# Arabidopsis thaliana PRS1 (Ribose-phosphate pyrophosphokinase 1, chloroplastic)

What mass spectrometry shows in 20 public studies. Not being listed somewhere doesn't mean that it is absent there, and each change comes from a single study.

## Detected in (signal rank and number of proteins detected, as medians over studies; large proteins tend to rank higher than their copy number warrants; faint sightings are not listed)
• shoot  no. 2300 of 4800 (2 studies, 1700 to 2900)
• rosette  no. 2400 of 4600 (2 studies, 2300 to 2400)
• seedling  no. 2600 of 5400 (6 studies, 1900 to 3000)
• cultured cells  no. 2500 of 5100 (2 studies, 1600 to 3500)
• whole plant  no. 2600 of 4900 (3 studies, 2000 to 7200)
• leaf  no. 2300 of 3700 (1 study)

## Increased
• clpc1 mutant vs wild type, in seedlings of Arabidopsis thaliana Col-0: 4.4x (n=3)
• gun1-101 clpc1 double mutant (20 days) vs wild type (11 days), in seedlings of Arabidopsis thaliana Col-0: 4.5x (n=3)
• 24 h white light vs 0 h (etiolated), in whole seedlings of Arabidopsis thaliana Col-0 grown 3 days in the dark: 5.5x (n=3)
• 48 h white light vs 0 h (etiolated), in whole seedlings of Arabidopsis thaliana Col-0 grown 3 days in the dark: 6.3x (n=3)
• 72 h white light vs 0 h (etiolated), in whole seedlings of Arabidopsis thaliana Col-0 grown 3 days in the dark: 5.8x (n=3)
• 96 h white light vs 0 h (etiolated), in whole seedlings of Arabidopsis thaliana Col-0 grown 3 days in the dark: 4.3x (n=3)
• bpg2-2 mutant vs wild type, in 3-day-old Arabidopsis thaliana seedlings: 1.7x (n=3)
• bpg2 mutant with heterozygous uS10c deletion vs wild type, in 3-day-old Arabidopsis thaliana seedlings: 1.5x (n=3)
• proUBQ10::sfGFP-MfnG (OMY-producing) vs wild type, in shoots of 14-day-old Arabidopsis thaliana seedlings grown on MS Gelzan plates: 1.6x (n=3)

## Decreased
• carbon starvation vs control with carbon, in atg7 knockout, in Arabidopsis thaliana plants: 1.7x (n=4)
• nitrogen starvation vs control with nitrogen, in atg7 knockout, in Arabidopsis thaliana plants: 3.2x (n=4)
• carbon starvation vs control with carbon, in atg8 nine-gene mutant, in Arabidopsis thaliana plants: 1.8x (n=4)

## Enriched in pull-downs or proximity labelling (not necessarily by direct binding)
• GFP-FREE1 pull-down vs GFP alone, in anti-GFP pull-downs from Arabidopsis thaliana seedlings: quantified only in GFP-FREE1 (n=3)
• ACINUS-VENUS-TurboID pull-down vs YFP-TurboID control pull-down, in anti-GFP pull-downs from nucleus-enriched extracts of 10-day-old Arabidopsis thaliana seedlings: quantified only in ACINUS bait (n=3)